ASCC2 (Activating signal cointegrator 1 complex subunit 2) in Gallus gallus [E1C288]

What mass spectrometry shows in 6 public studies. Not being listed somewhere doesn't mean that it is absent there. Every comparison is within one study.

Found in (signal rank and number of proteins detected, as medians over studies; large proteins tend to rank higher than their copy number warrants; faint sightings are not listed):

* DT40 cells — rank 3200 of 5100 (2 studies, 2800 to 3700)
* liver — rank 3700 of 5300 (1 study)
* midbrain — rank 3900 of 5800 (1 study)
* brain — rank 4200 of 6300 (1 study)

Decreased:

* day 6 vs day 1 of chondrogenic culture [chondrogenic micromass cultures from chicken embryonic limb bud chondroprogenitor cells]: 2.2x (n=3)